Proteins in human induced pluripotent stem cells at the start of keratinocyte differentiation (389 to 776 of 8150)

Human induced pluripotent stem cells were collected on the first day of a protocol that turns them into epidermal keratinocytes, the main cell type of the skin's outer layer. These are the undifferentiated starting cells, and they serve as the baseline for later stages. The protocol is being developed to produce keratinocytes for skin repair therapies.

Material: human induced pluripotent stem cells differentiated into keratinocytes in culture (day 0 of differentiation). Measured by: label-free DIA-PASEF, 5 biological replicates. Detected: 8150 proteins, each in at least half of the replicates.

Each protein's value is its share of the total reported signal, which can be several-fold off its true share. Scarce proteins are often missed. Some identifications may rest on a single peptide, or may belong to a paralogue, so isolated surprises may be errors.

| rank | gene | protein name | abundance (%) |
| --- | --- | --- | --- |
| 389 | PPP2CB | Serine/threonine-protein phosphatase 2A catalytic subunit beta isoform | 0.052 |
| 390 | GMPS | GMP synthase [glutamine-hydrolyzing] | 0.052 |
| 391 | PDIA6 | Protein disulfide-isomerase A6 | 0.052 |
| 392 | NUDC | Nuclear migration protein nudC | 0.052 |
| 393 | FKBP3 | Peptidyl-prolyl cis-trans isomerase FKBP3 | 0.051 |
| 394 | RAB35 | Ras-related protein Rab-35 | 0.051 |
| 395 | SARNP | SAP domain-containing ribonucleoprotein | 0.051 |
| 396 | PSMC3 | 26S proteasome regulatory subunit 6A | 0.051 |
| 397 | YWHAH | 14-3-3 protein eta | 0.05 |
| 398 | EIF3G | Eukaryotic translation initiation factor 3 subunit G | 0.05 |
| 399 | CAD | Multifunctional protein CAD | 0.05 |
| 400 | DDOST | Dolichyl-diphosphooligosaccharide--protein glycosyltransferase 48 kDa subunit | 0.05 |
| 401 | LARS1 | Leucine--tRNA ligase, cytoplasmic | 0.05 |
| 402 | TUFM | Elongation factor Tu, mitochondrial | 0.05 |
| 403 | GNAI3 | Guanine nucleotide-binding protein G(i) subunit alpha-3 | 0.05 |
| 404 | PAFAH1B2 | Platelet-activating factor acetylhydrolase IB subunit alpha2 | 0.05 |
| 405 | DYNC1H1 | Cytoplasmic dynein 1 heavy chain 1 | 0.05 |
| 406 | GPI | Glucose-6-phosphate isomerase | 0.05 |
| 407 | KRT8 | Keratin, type II cytoskeletal 8 | 0.05 |
| 408 | TXN | Thioredoxin | 0.049 |
| 409 | TUBA4B | Tubulin-like protein alpha-4B | 0.049 |
| 410 | SUPT16H | FACT complex subunit SPT16 | 0.049 |
| 411 | DHX15 | ATP-dependent RNA helicase DHX15 | 0.049 |
| 412 | HNRNPF | Heterogeneous nuclear ribonucleoprotein F | 0.049 |
| 413 | CRABP1 | Cellular retinoic acid-binding protein 1 | 0.049 |
| 414 | TMEM33 | Transmembrane protein 33 | 0.049 |
| 415 | CNN3 | Calponin-3 | 0.048 |
| 416 | RBM14 | RNA-binding protein 14 | 0.048 |
| 417 | SRSF9 | Serine/arginine-rich splicing factor 9 | 0.048 |
| 418 | NOP56 | Nucleolar protein 56 | 0.048 |
| 419 | MARS1 | Methionine--tRNA ligase, cytoplasmic | 0.048 |
| 420 | ALDOC | Fructose-bisphosphate aldolase C | 0.048 |
| 421 | UBE2N | Ubiquitin-conjugating enzyme E2 N | 0.048 |
| 422 | NARS1 | Asparagine--tRNA ligase, cytoplasmic | 0.048 |
| 423 | VDAC3 | Non-selective voltage-gated ion channel VDAC3 | 0.047 |
| 424 | PRPF19 | Pre-mRNA-processing factor 19 | 0.047 |
| 425 | HYOU1 | Hypoxia up-regulated protein 1 | 0.047 |
| 426 | PPP2R1A | Serine/threonine-protein phosphatase 2A 65 kDa regulatory subunit A alpha isoform | 0.047 |
| 427 | PSMB5 | Proteasome subunit beta type-5 | 0.047 |
| 428 | CNDP2 | Cytosolic non-specific dipeptidase | 0.047 |
| 429 | HSPB1 | Heat shock protein beta-1 | 0.047 |
| 430 | GLO1 | Lactoylglutathione lyase | 0.047 |
| 431 | CTPS1 | CTP synthase 1 | 0.047 |
| 432 | GNAI2 | Guanine nucleotide-binding protein G(i) subunit alpha-2 | 0.046 |
| 433 | H2AC21 | Histone H2A type 2-B | 0.046 |
| 434 | STOML2 | Stomatin-like protein 2, mitochondrial | 0.046 |
| 435 | COX4I1 | Cytochrome c oxidase subunit 4 isoform 1, mitochondrial | 0.046 |
| 436 | PSMB4 | Proteasome subunit beta type-4 | 0.046 |
| 437 | PSMB3 | Proteasome subunit beta type-3 | 0.046 |
| 438 | HSD17B12 | Very-long-chain 3-oxoacyl-CoA reductase | 0.046 |
| 439 | CRKL | Crk-like protein | 0.046 |
| 440 | TRA2A | Transformer-2 protein homolog alpha | 0.046 |
| 441 | PSMA7 | Proteasome subunit alpha type-7 | 0.045 |
| 442 | BUB3 | Mitotic checkpoint protein BUB3 | 0.045 |
| 443 | GET3 | ATPase GET3 | 0.045 |
| 444 | GARS1 | Glycine--tRNA ligase | 0.045 |
| 445 | SF3B2 | Splicing factor 3B subunit 2 | 0.045 |
| 446 | MCM6 | DNA replication licensing factor MCM6 | 0.045 |
| 447 | SRM | Spermidine synthase | 0.045 |
| 448 | DEK | Protein DEK | 0.044 |
| 449 | U2AF2 | Splicing factor U2AF 65 kDa subunit | 0.044 |
| 450 | MCM4 | DNA replication licensing factor MCM4 | 0.044 |
| 451 | DYNLL1 | Dynein light chain 1, cytoplasmic | 0.044 |
| 452 | PABPN1 | Polyadenylate-binding protein 2 | 0.044 |
| 453 | EIF3E | Eukaryotic translation initiation factor 3 subunit E | 0.044 |
| 454 | IMMT | MICOS complex subunit MIC60 | 0.044 |
| 455 | PSMC1 | 26S proteasome regulatory subunit 4 | 0.044 |
| 456 | MAP1B | Microtubule-associated protein 1B | 0.044 |
| 457 | TAGLN2 | Transgelin-2 | 0.044 |
| 458 | BCAT1 | Branched-chain-amino-acid aminotransferase, cytosolic | 0.044 |
| 459 | ATP1A1 | Sodium/potassium-transporting ATPase subunit alpha-1 | 0.044 |
| 460 | EMD | Emerin | 0.044 |
| 461 | UBE2L3 | Ubiquitin-conjugating enzyme E2 L3 | 0.044 |
| 462 | P4HB | Protein disulfide-isomerase | 0.043 |
| 463 | RSL1D1 | Ribosomal L1 domain-containing protein 1 | 0.043 |
| 464 | ATP5PO | ATP synthase peripheral stalk subunit OSCP, mitochondrial | 0.043 |
| 465 | PSMA4 | Proteasome subunit alpha type-4 | 0.043 |
| 466 | FLNB | Filamin-B | 0.043 |
| 467 | SLC16A1 | Monocarboxylate transporter 1 | 0.043 |
| 468 | PSMB1 | Proteasome subunit beta type-1 | 0.043 |
| 469 | ATP5F1C | ATP synthase F(1) complex subunit gamma, mitochondrial | 0.043 |
| 470 | CLIC4 | Chloride intracellular channel protein 4 | 0.043 |
| 471 | PSMA1 | Proteasome subunit alpha type-1 | 0.043 |
| 472 | ATP1B3 | Sodium/potassium-transporting ATPase subunit beta-3 | 0.042 |
| 473 | SRSF2 | Serine/arginine-rich splicing factor 2 | 0.042 |
| 474 | PSMA2 | Proteasome subunit alpha type-2 | 0.042 |
| 475 | SEPHS1 | Selenide, water dikinase 1 | 0.042 |
| 476 | ATP5PD | ATP synthase peripheral stalk subunit d, mitochondrial | 0.042 |
| 477 | UBE2I | SUMO-conjugating enzyme UBC9 | 0.042 |
| 478 | PFN2 | Profilin-2 | 0.042 |
| 479 | EIF3I | Eukaryotic translation initiation factor 3 subunit I | 0.042 |
| 480 | SNRPGP15/SNRPG | Putative small nuclear ribonucleoprotein G-like protein 15 | 0.042 |
| 481 | IPO7 | Importin-7 | 0.041 |
| 482 | TAF15 | TATA-binding protein-associated factor 2N | 0.041 |
| 483 | TAGLN | Transgelin | 0.041 |
| 484 | ALDH18A1 | Delta-1-pyrroline-5-carboxylate synthase | 0.041 |
| 485 | SRRM2 | Serine/arginine repetitive matrix protein 2 | 0.041 |
| 486 | TPT1 | Translationally-controlled tumor protein | 0.041 |
| 487 | FDPS | Farnesyl pyrophosphate synthase | 0.041 |
| 488 | USP14 | Ubiquitin carboxyl-terminal hydrolase 14 | 0.041 |
| 489 | MT-CO2 | Cytochrome c oxidase subunit 2 | 0.041 |
| 490 | YWHAB | 14-3-3 protein beta/alpha | 0.041 |
| 491 | CHD4 | Chromodomain-helicase-DNA-binding protein 4 | 0.04 |
| 492 | YBX3 | Y-box-binding protein 3 | 0.04 |
| 493 | CHTOP | Chromatin target of PRMT1 protein | 0.04 |
| 494 | RAB6A | Ras-related protein Rab-6A | 0.04 |
| 495 | PDHA1 | Pyruvate dehydrogenase E1 component subunit alpha, somatic form, mitochondrial | 0.04 |
| 496 | LASP1 | LIM and SH3 domain protein 1 | 0.04 |
| 497 | EIF3B | Eukaryotic translation initiation factor 3 subunit B | 0.04 |
| 498 | CTNNB1 | Catenin beta-1 | 0.04 |
| 499 | DKC1 | H/ACA ribonucleoprotein complex subunit DKC1 | 0.04 |
| 500 | VASP | Vasodilator-stimulated phosphoprotein | 0.04 |
| 501 | HADHB | Trifunctional enzyme subunit beta, mitochondrial | 0.04 |
| 502 | TNPO1 | Transportin-1 | 0.04 |
| 503 | YTHDF2 | YTH domain-containing family protein 2 | 0.04 |
| 504 | VARS1 | Valine--tRNA ligase | 0.039 |
| 505 | DBN1 | Drebrin | 0.039 |
| 506 | TARDBP | TAR DNA-binding protein 43 | 0.039 |
| 507 | MSH6 | DNA mismatch repair protein Msh6 | 0.039 |
| 508 | RAB11B | Ras-related protein Rab-11B | 0.039 |
| 509 | CAPRIN1 | Caprin-1 | 0.039 |
| 510 | EIF2S3 | Eukaryotic translation initiation factor 2 subunit 3 | 0.039 |
| 511 | SPTBN1 | Spectrin beta chain, non-erythrocytic 1 | 0.039 |
| 512 | RARS1 | Arginine--tRNA ligase, cytoplasmic | 0.039 |
| 513 | TPM3 | Tropomyosin alpha-3 chain | 0.039 |
| 514 | CRABP2 | Cellular retinoic acid-binding protein 2 | 0.039 |
| 515 | FXR1 | RNA-binding protein FXR1 | 0.039 |
| 516 | EEF1D | Elongation factor 1-delta | 0.039 |
| 517 | PSMC5 | 26S proteasome regulatory subunit 8 | 0.039 |
| 518 | PUF60 | Poly(U)-binding-splicing factor PUF60 | 0.039 |
| 519 | FKBP1A | Peptidyl-prolyl cis-trans isomerase FKBP1A | 0.039 |
| 520 | GFPT1 | Glutamine--fructose-6-phosphate aminotransferase [isomerizing] 1 | 0.038 |
| 521 | ATP6V1A | V-type proton ATPase catalytic subunit A | 0.038 |
| 522 | EPRS1 | Bifunctional glutamate/proline--tRNA ligase | 0.038 |
| 523 | NOP58 | Nucleolar protein 58 | 0.038 |
| 524 | UQCRC2 | Cytochrome b-c1 complex subunit 2, mitochondrial | 0.038 |
| 525 | RHOA | Transforming protein RhoA | 0.038 |
| 526 | COX6C | Cytochrome c oxidase subunit 6C | 0.038 |
| 527 | EIF3M | Eukaryotic translation initiation factor 3 subunit M | 0.038 |
| 528 | OLA1 | Obg-like ATPase 1 | 0.038 |
| 529 | PPP1CA | Serine/threonine-protein phosphatase PP1-alpha catalytic subunit | 0.038 |
| 530 | RPN2 | Dolichyl-diphosphooligosaccharide--protein glycosyltransferase subunit 2 | 0.038 |
| 531 | TMX1 | Thioredoxin-related transmembrane protein 1 | 0.038 |
| 532 | PSPC1 | Paraspeckle component 1 | 0.038 |
| 533 | RPLP1 | Large ribosomal subunit protein P1 | 0.037 |
| 534 | NAMPT | Nicotinamide phosphoribosyltransferase | 0.037 |
| 535 | SARS1 | Serine--tRNA ligase, cytoplasmic | 0.037 |
| 536 | PFKP | ATP-dependent 6-phosphofructokinase, platelet type | 0.037 |
| 537 | SNRPA1 | U2 small nuclear ribonucleoprotein A' | 0.037 |
| 538 | SPTAN1 | Spectrin alpha chain, non-erythrocytic 1 | 0.037 |
| 539 | SCRN1 | Secernin-1 | 0.037 |
| 540 | SRP14 | Signal recognition particle 14 kDa protein | 0.037 |
| 541 | MAT2A | S-adenosylmethionine synthase isoform type-2 | 0.037 |
| 542 | CSNK2A1 | Casein kinase II subunit alpha | 0.037 |
| 543 | TXNL1 | Thioredoxin-like protein 1 | 0.037 |
| 544 | MYEF2 | Myelin expression factor 2 | 0.037 |
| 545 | RBM3 | RNA-binding protein 3 | 0.037 |
| 546 | MYL9 | Myosin regulatory light polypeptide 9 | 0.037 |
| 547 | COPA | Coatomer subunit alpha | 0.037 |
| 548 | FH | Fumarate hydratase, mitochondrial | 0.037 |
| 549 | SLC1A5 | Neutral amino acid transporter B(0) | 0.037 |
| 550 | EIF1AX | Eukaryotic translation initiation factor 1A, X-chromosomal | 0.037 |
| 551 | MYCL | Protein L-Myc | 0.036 |
| 552 | EIF4A3 | Eukaryotic initiation factor 4A-III | 0.036 |
| 553 | LMNB2 | Lamin-B2 | 0.036 |
| 554 | PRMT1 | Protein arginine N-methyltransferase 1 | 0.036 |
| 555 | FTL | Ferritin light chain | 0.036 |
| 556 | PAFAH1B1 | Platelet-activating factor acetylhydrolase IB subunit beta | 0.036 |
| 557 | PLS3 | Plastin-3 | 0.036 |
| 558 | PFAS | Phosphoribosylformylglycinamidine synthase | 0.036 |
| 559 | NUP93 | Nuclear pore complex protein Nup93 | 0.036 |
| 560 | HSPH1 | Heat shock protein 105 kDa | 0.036 |
| 561 | EFTUD2 | 116 kDa U5 small nuclear ribonucleoprotein component | 0.036 |
| 562 | RAC1 | Ras-related C3 botulinum toxin substrate 1 | 0.036 |
| 563 | RTN3 | Reticulon-3 | 0.036 |
| 564 | ENAH | Protein enabled homolog | 0.035 |
| 565 | RBM4 | RNA-binding protein 4 | 0.035 |
| 566 | EIF3L | Eukaryotic translation initiation factor 3 subunit L | 0.035 |
| 567 | ESYT1 | Extended synaptotagmin-1 | 0.035 |
| 568 | ALDH9A1 | 4-trimethylaminobutyraldehyde dehydrogenase | 0.035 |
| 569 | GNB2 | Guanine nucleotide-binding protein G(I)/G(S)/G(T) subunit beta-2 | 0.035 |
| 570 | SUB1 | Activated RNA polymerase II transcriptional coactivator p15 | 0.035 |
| 571 | SEPTIN7 | Septin-7 | 0.035 |
| 572 | PPM1G | Protein phosphatase 1G | 0.035 |
| 573 | ANXA2 | Annexin A2 | 0.035 |
| 574 | NPEPPS | Puromycin-sensitive aminopeptidase | 0.035 |
| 575 | AIMP2 | Aminoacyl tRNA synthase complex-interacting multifunctional protein 2 | 0.035 |
| 576 | EIF3F | Eukaryotic translation initiation factor 3 subunit F | 0.035 |
| 577 | HSD17B10 | 3-hydroxyacyl-CoA dehydrogenase type-2 | 0.035 |
| 578 | ACSL3 | Fatty acid CoA ligase Acsl3 | 0.035 |
| 579 | WARS1 | Tryptophan--tRNA ligase, cytoplasmic | 0.035 |
| 580 | HMGB3 | High mobility group protein B3 | 0.035 |
| 581 | CDC37 | Hsp90 co-chaperone Cdc37 | 0.035 |
| 582 | GAA | Lysosomal alpha-glucosidase | 0.035 |
| 583 | SNRNP200 | U5 small nuclear ribonucleoprotein 200 kDa helicase | 0.035 |
| 584 | ZYX | Zyxin | 0.035 |
| 585 | SOD2 | Superoxide dismutase [Mn], mitochondrial | 0.035 |
| 586 | DDB1 | DNA damage-binding protein 1 | 0.035 |
| 587 | TUBB6 | Tubulin beta-6 chain | 0.034 |
| 588 | MYG1 | MYG1 exonuclease | 0.034 |
| 589 | PSMD2 | 26S proteasome non-ATPase regulatory subunit 2 | 0.034 |
| 590 | RNASEL | 2-5A-dependent ribonuclease | 0.034 |
| 591 | PNP | Purine nucleoside phosphorylase | 0.034 |
| 592 | RPL39 | Large ribosomal subunit protein eL39 | 0.034 |
| 593 | TXNDC5 | Thioredoxin domain-containing protein 5 | 0.034 |
| 594 | PSMD1 | 26S proteasome non-ATPase regulatory subunit 1 | 0.034 |
| 595 | DARS1 | Aspartate--tRNA ligase, cytoplasmic | 0.034 |
| 596 | SEPTIN2 | Septin-2 | 0.034 |
| 597 | TLN1 | Talin-1 | 0.033 |
| 598 | ATP5PB | ATP synthase peripheral stalk subunit b, mitochondrial | 0.033 |
| 599 | RO60 | RNA-binding protein RO60 | 0.033 |
| 600 | MAP4 | Microtubule-associated protein 4 | 0.033 |
| 601 | ARPC3 | Actin-related protein 2/3 complex subunit 3 | 0.033 |
| 602 | CBS | Cystathionine beta-synthase | 0.033 |
| 603 | SPCS2 | Signal peptidase complex subunit 2 | 0.033 |
| 604 | FARSB | Phenylalanine--tRNA ligase beta subunit | 0.033 |
| 605 | TUBAL3 | Tubulin alpha chain-like 3 | 0.033 |
| 606 | AHSA1 | Activator of 90 kDa heat shock protein ATPase homolog 1 | 0.033 |
| 607 | EIF4G2 | Eukaryotic translation initiation factor 4 gamma 2 | 0.033 |
| 608 | CTNNA1 | Catenin alpha-1 | 0.033 |
| 609 | ACTR2 | Actin-related protein 2 | 0.033 |
| 610 | ECHS1 | Enoyl-CoA hydratase, mitochondrial | 0.033 |
| 611 | PPIL1 | Peptidyl-prolyl cis-trans isomerase-like 1 | 0.033 |
| 612 | ARPC2 | Actin-related protein 2/3 complex subunit 2 | 0.033 |
| 613 | DSTN | Destrin | 0.033 |
| 614 | ALPL | Alkaline phosphatase, tissue-nonspecific isozyme | 0.033 |
| 615 | WDR1 | WD repeat-containing protein 1 | 0.033 |
| 616 | GCN1 | Stalled ribosome sensor GCN1 | 0.033 |
| 617 | CCDC71 | Coiled-coil domain-containing protein 71 | 0.032 |
| 618 | PSPH | Phosphoserine phosphatase | 0.032 |
| 619 | NUDT21 | Cleavage and polyadenylation specificity factor subunit 5 | 0.032 |
| 620 | HNRNPUL2 | Heterogeneous nuclear ribonucleoprotein U-like protein 2 | 0.032 |
| 621 | IGF2BP2 | Insulin-like growth factor 2 mRNA-binding protein 2 | 0.032 |
| 622 | CKMT1A | Creatine kinase U-type, mitochondrial | 0.032 |
| 623 | PSMA5 | Proteasome subunit alpha type-5 | 0.032 |
| 624 | NUDT5 | ADP-sugar pyrophosphatase | 0.032 |
| 625 | GOT1 | Aspartate aminotransferase, cytoplasmic | 0.032 |
| 626 | PRPF8 | Pre-mRNA-processing-splicing factor 8 | 0.032 |
| 627 | ADSS2 | Adenylosuccinate synthetase isozyme 2 | 0.032 |
| 628 | RAB5C | Ras-related protein Rab-5C | 0.032 |
| 629 | TMED10 | Transmembrane emp24 domain-containing protein 10 | 0.032 |
| 630 | HNRNPUL1 | Heterogeneous nuclear ribonucleoprotein U-like protein 1 | 0.032 |
| 631 | DPPA4 | Developmental pluripotency-associated protein 4 | 0.032 |
| 632 | SAFB | Scaffold attachment factor B1 | 0.032 |
| 633 | RCC1 | Regulator of chromosome condensation | 0.032 |
| 634 | RPL36AL | Ribosomal protein eL42-like | 0.032 |
| 635 | PCNA | Proliferating cell nuclear antigen | 0.032 |
| 636 | AASS | Alpha-aminoadipic semialdehyde synthase, mitochondrial | 0.032 |
| 637 | CALD1 | Caldesmon | 0.031 |
| 638 | NDUFA13 | NADH dehydrogenase [ubiquinone] 1 alpha subcomplex subunit 13 | 0.031 |
| 639 | PSMB2 | Proteasome subunit beta type-2 | 0.031 |
| 640 | LSM2 | U6 snRNA-associated Sm-like protein LSm2 | 0.031 |
| 641 | ENO2 | Gamma-enolase | 0.031 |
| 642 | SSR4 | Translocon-associated protein subunit delta | 0.031 |
| 643 | IPO4 | Importin-4 | 0.031 |
| 644 | ADAR | Double-stranded RNA-specific adenosine deaminase | 0.031 |
| 645 | DDX1 | ATP-dependent RNA helicase DDX1 | 0.031 |
| 646 | PCK2 | Phosphoenolpyruvate carboxykinase [GTP], mitochondrial | 0.031 |
| 647 | NHERF1 | Na(+)/H(+) exchange regulatory cofactor NHE-RF1 | 0.031 |
| 648 | THRAP3 | Thyroid hormone receptor-associated protein 3 | 0.031 |
| 649 | EMG1 | Ribosomal RNA small subunit methyltransferase NEP1 | 0.031 |
| 650 | MSH2 | DNA mismatch repair protein Msh2 | 0.031 |
| 651 | TNPO3 | Transportin-3 | 0.031 |
| 652 | RPL34 | Large ribosomal subunit protein eL34 | 0.031 |
| 653 | NXF1 | Nuclear RNA export factor 1 | 0.031 |
| 654 | KARS1 | Lysine--tRNA ligase | 0.031 |
| 655 | DLD | Dihydrolipoyl dehydrogenase, mitochondrial | 0.031 |
| 656 | SEPTIN9 | Septin-9 | 0.031 |
| 657 | SLIRP | SRA stem-loop-interacting RNA-binding protein, mitochondrial | 0.031 |
| 658 | PRDX5 | Peroxiredoxin-5, mitochondrial | 0.03 |
| 659 | API5 | Apoptosis inhibitor 5 | 0.03 |
| 660 | GNB1 | Guanine nucleotide-binding protein G(I)/G(S)/G(T) subunit beta-1 | 0.03 |
| 661 | EIF4H | Eukaryotic translation initiation factor 4H | 0.03 |
| 662 | CDSN | Corneodesmosin | 0.03 |
| 663 | CARHSP1 | Calcium-regulated heat-stable protein 1 | 0.03 |
| 664 | SRP9 | Signal recognition particle 9 kDa protein | 0.03 |
| 665 | CDC42 | Cell division control protein 42 homolog | 0.03 |
| 666 | TFRC | Transferrin receptor protein 1 | 0.03 |
| 667 | COPB2 | Coatomer subunit beta' | 0.03 |
| 668 | CPNE1 | Copine-1 | 0.03 |
| 669 | TCEA1 | Transcription elongation factor A protein 1 | 0.03 |
| 670 | UQCRC1 | Cytochrome b-c1 complex subunit 1, mitochondrial | 0.03 |
| 671 | NAP1L4 | Nucleosome assembly protein 1-like 4 | 0.03 |
| 672 | H1-10 | Histone H1.10 | 0.03 |
| 673 | HMGCS1 | Hydroxymethylglutaryl-CoA synthase, cytoplasmic | 0.03 |
| 674 | DDX39A | ATP-dependent RNA helicase DDX39A | 0.03 |
| 675 | RFC5 | Replication factor C subunit 5 | 0.03 |
| 676 | ACO2 | Aconitate hydratase, mitochondrial | 0.03 |
| 677 | SAE1 | SUMO-activating enzyme subunit 1 | 0.03 |
| 678 | SAR1A | Small COPII coat GTPase SAR1A | 0.029 |
| 679 | RAB10 | Ras-related protein Rab-10 | 0.029 |
| 680 | RRM1 | Ribonucleoside-diphosphate reductase large subunit | 0.029 |
| 681 | PABPC4 | Polyadenylate-binding protein 4 | 0.029 |
| 682 | HDGF | Hepatoma-derived growth factor | 0.029 |
| 683 | UBE2K | Ubiquitin-conjugating enzyme E2 K | 0.029 |
| 684 | LUC7L | Putative RNA-binding protein Luc7-like 1 | 0.029 |
| 685 | PSMC2 | 26S proteasome regulatory subunit 7 | 0.029 |
| 686 | HSP90AB4P | Putative heat shock protein HSP 90-beta 4 | 0.029 |
| 687 | PSMD7 | 26S proteasome non-ATPase regulatory subunit 7 | 0.029 |
| 688 | EIF5 | Eukaryotic translation initiation factor 5 | 0.029 |
| 689 | CTPS2 | CTP synthase 2 | 0.029 |
| 690 | C1QBP | Complement component 1 Q subcomponent-binding protein, mitochondrial | 0.029 |
| 691 | CBX3 | Chromobox protein homolog 3 | 0.029 |
| 692 | FDFT1 | Squalene synthase | 0.029 |
| 693 | STRBP | Spermatid perinuclear RNA-binding protein | 0.028 |
| 694 | BASP1 | Brain acid soluble protein 1 | 0.028 |
| 695 | DNMT3A | DNA (cytosine-5)-methyltransferase 3A | 0.028 |
| 696 | SEC31A | Protein transport protein Sec31A | 0.028 |
| 697 | ATP2A2 | Sarcoplasmic/endoplasmic reticulum calcium ATPase 2 | 0.028 |
| 698 | ANXA6 | Annexin A6 | 0.028 |
| 699 | GSR | Glutathione reductase, mitochondrial | 0.028 |
| 700 | GLS2 | Glutaminase liver isoform, mitochondrial | 0.028 |
| 701 | ACP1 | Low molecular weight phosphotyrosine protein phosphatase | 0.028 |
| 702 | SLC25A4 | ADP/ATP translocase 1 | 0.028 |
| 703 | ANP32B | Acidic leucine-rich nuclear phosphoprotein 32 family member B | 0.028 |
| 704 | ENO3 | Beta-enolase | 0.028 |
| 705 | NMT1 | Glycylpeptide N-tetradecanoyltransferase 1 | 0.028 |
| 706 | FEN1 | Flap endonuclease 1 | 0.028 |
| 707 | PELP1 | Proline-, glutamic acid- and leucine-rich protein 1 | 0.028 |
| 708 | ACAT2 | Acetyl-CoA acetyltransferase, cytosolic | 0.028 |
| 709 | PSMB6 | Proteasome subunit beta type-6 | 0.028 |
| 710 | ACTR3 | Actin-related protein 3 | 0.028 |
| 711 | MAP2K2 | Dual specificity mitogen-activated protein kinase kinase 2 | 0.028 |
| 712 | XRN2 | 5'-3' exoribonuclease 2 | 0.028 |
| 713 | FKBP8 | Peptidyl-prolyl cis-trans isomerase FKBP8 | 0.028 |
| 714 | ESD | S-formylglutathione hydrolase | 0.028 |
| 715 | NASP | Nuclear autoantigenic sperm protein | 0.028 |
| 716 | STRAP | Serine-threonine kinase receptor-associated protein | 0.028 |
| 717 | MSH3 | DNA mismatch repair protein Msh3 | 0.028 |
| 718 | TXNDC17 | Thioredoxin domain-containing protein 17 | 0.028 |
| 719 | LTA4H | Leukotriene A-4 hydrolase | 0.028 |
| 720 | PSMA3 | Proteasome subunit alpha type-3 | 0.027 |
| 721 | FUBP3 | Far upstream element-binding protein 3 | 0.027 |
| 722 | ATP1B1 | Sodium/potassium-transporting ATPase subunit beta-1 | 0.027 |
| 723 | DRG1 | Developmentally-regulated GTP-binding protein 1 | 0.027 |
| 724 | CBR1 | Carbonyl reductase [NADPH] 1 | 0.027 |
| 725 | G6PD | Glucose-6-phosphate 1-dehydrogenase | 0.027 |
| 726 | SF3A1 | Splicing factor 3A subunit 1 | 0.027 |
| 727 | ARCN1 | Coatomer subunit delta | 0.027 |
| 728 | PYCR1 | Pyrroline-5-carboxylate reductase 1, mitochondrial | 0.027 |
| 729 | EEF1E1 | Eukaryotic translation elongation factor 1 epsilon-1 | 0.027 |
| 730 | TSN | Translin | 0.027 |
| 731 | SAMM50 | Sorting and assembly machinery component 50 homolog | 0.027 |
| 732 | ARPC4 | Actin-related protein 2/3 complex subunit 4 | 0.027 |
| 733 | SLC25A6 | ADP/ATP translocase 3 | 0.027 |
| 734 | ACTA1 | Actin, alpha skeletal muscle | 0.027 |
| 735 | NDUFA9 | NADH dehydrogenase [ubiquinone] 1 alpha subcomplex subunit 9, mitochondrial | 0.027 |
| 736 | PPAT | Amidophosphoribosyltransferase | 0.027 |
| 737 | TOP2B | DNA topoisomerase 2-beta | 0.027 |
| 738 | NES | Nestin | 0.027 |
| 739 | GLUD1 | Glutamate dehydrogenase 1, mitochondrial | 0.027 |
| 740 | PDHB | Pyruvate dehydrogenase E1 component subunit beta, mitochondrial | 0.027 |
| 741 | NAA50 | N-alpha-acetyltransferase 50 | 0.027 |
| 742 | SORD | Sorbitol dehydrogenase | 0.027 |
| 743 | PFKL | ATP-dependent 6-phosphofructokinase, liver type | 0.027 |
| 744 | IQGAP1 | Ras GTPase-activating-like protein IQGAP1 | 0.027 |
| 745 | SEC61A1 | Protein transport protein Sec61 subunit alpha isoform 1 | 0.026 |
| 746 | GDI1 | Rab GDP dissociation inhibitor alpha | 0.026 |
| 747 | SMARCA4 | SWI/SNF-related matrix-associated actin-dependent regulator of chromatin subfamily A member 4 | 0.026 |
| 748 | LUC7L2 | Putative RNA-binding protein Luc7-like 2 | 0.026 |
| 749 | EIF4E | Eukaryotic translation initiation factor 4E | 0.026 |
| 750 | AP2B1 | AP-2 complex subunit beta | 0.026 |
| 751 | MDN1 | Midasin | 0.026 |
| 752 | AP2A1 | AP-2 complex subunit alpha-1 | 0.026 |
| 753 | OAT | Ornithine aminotransferase, mitochondrial | 0.026 |
| 754 | SLC25A13 | Electrogenic aspartate/glutamate antiporter SLC25A13, mitochondrial | 0.026 |
| 755 | TBCA | Tubulin-specific chaperone A | 0.026 |
| 756 | ADRM1 | Proteasomal ubiquitin receptor ADRM1 | 0.026 |
| 757 | EEF1B2 | Elongation factor 1-beta | 0.026 |
| 758 | SEC11A | Signal peptidase complex catalytic subunit SEC11A | 0.026 |
| 759 | GNPDA1 | Glucosamine-6-phosphate deaminase 1 | 0.026 |
| 760 | SNW1 | SNW domain-containing protein 1 | 0.026 |
| 761 | CACYBP | Calcyclin-binding protein | 0.026 |
| 762 | EIF2S2 | Eukaryotic translation initiation factor 2 subunit 2 | 0.026 |
| 763 | APOE | Apolipoprotein E | 0.026 |
| 764 | GGCT | Gamma-glutamylcyclotransferase | 0.026 |
| 765 | CTNND1 | Catenin delta-1 | 0.026 |
| 766 | SMU1 | WD40 repeat-containing protein SMU1 | 0.025 |
| 767 | PSMC4 | 26S proteasome regulatory subunit 6B | 0.025 |
| 768 | ABCE1 | ATP-binding cassette sub-family E member 1 | 0.025 |
| 769 | ACIN1 | Apoptotic chromatin condensation inducer in the nucleus | 0.025 |
| 770 | DERA | Deoxyribose-phosphate aldolase | 0.025 |
| 771 | HADHA | Trifunctional enzyme subunit alpha, mitochondrial | 0.025 |
| 772 | UQCRFS1 | Cytochrome b-c1 complex subunit Rieske, mitochondrial | 0.025 |
| 773 | FADS2 | Acyl-CoA 6-desaturase | 0.025 |
| 774 | MYL6 | Myosin light polypeptide 6 | 0.025 |
| 775 | CDK1 | Cyclin-dependent kinase 1 | 0.025 |
| 776 | RAP1B | Ras-related protein Rap-1b | 0.025 |